Title: Metabolites identified in pooled tissues of Indigofera bungeana

Indigofera bungeana is a shrubby legume of East Asia, related to the indigo plants. Tissues from several plant parts were combined and analysed by liquid chromatography with tandem mass spectrometry. Compounds were named by matching their fragment spectra to reference libraries, so the list records what was detected, not how much of each is present.

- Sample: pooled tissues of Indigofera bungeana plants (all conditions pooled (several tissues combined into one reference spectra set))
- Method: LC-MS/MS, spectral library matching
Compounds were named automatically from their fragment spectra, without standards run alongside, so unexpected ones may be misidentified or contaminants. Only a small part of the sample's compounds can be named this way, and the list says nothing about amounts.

3,4,5-Trimethoxycinnamic acid; 3,4,5-Trimethoxyphenol; 5'-Methylthioadenosine; Dihydrokaempferol; Ellagic acid; Epigallocatechin; Gallic acid; Glu-Tyr; Glutamic acid; Glycerophosphocholine; Histidine; Inermin; Jasmonic acid; Loliolide; Lyoniresinol; N6-Threonylcarbamoyladenosine; Odoratin; Phenylethanolamine; Phosphocholine; Pinocembrin.
Proline; Pseudobaptigenin; Sinapic acid; Syringaldehyde; Syringetin; Tryptophan; Vicenin 2.

Several isoflavonoid-pathway products typical of legumes appear, including the isoflavones pseudobaptigenin and odoratin and the pterocarpan inermin (maackiain). Gallic and ellagic acid, the building blocks of hydrolysable tannins, sit alongside syringyl-type phenolics such as sinapic acid, syringaldehyde and lyoniresinol. Identifications rest on library matching alone, so individual isomers may be misassigned.